== Short-chain fatty acids in feces of untreated control rats ==

Short-chain fatty acids are made when gut bacteria ferment dietary fibre and protein in the colon. They are absorbed by the host and are thought to affect blood pressure and inflammation. These feces come from untreated control rats in a study of how the gut microbiome and neuroinflammation relate to hypertension. In that study other rats received angiotensin II to raise blood pressure.

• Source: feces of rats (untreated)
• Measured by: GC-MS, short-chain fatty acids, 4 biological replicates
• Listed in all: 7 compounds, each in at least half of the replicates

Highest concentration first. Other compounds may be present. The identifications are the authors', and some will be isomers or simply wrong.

• Butyric acid
• Acetic acid
• Propionic acid
• Valeric acid
• Isovaleric acid
• Isobutyric acid
• Hexanoic acid

Butyric and acetic acids together make up most of the measured acids, followed by propionic acid. The branched-chain acids isovaleric and isobutyric acid, which come mainly from bacterial fermentation of amino acids, are minor, and hexanoic acid is only a trace.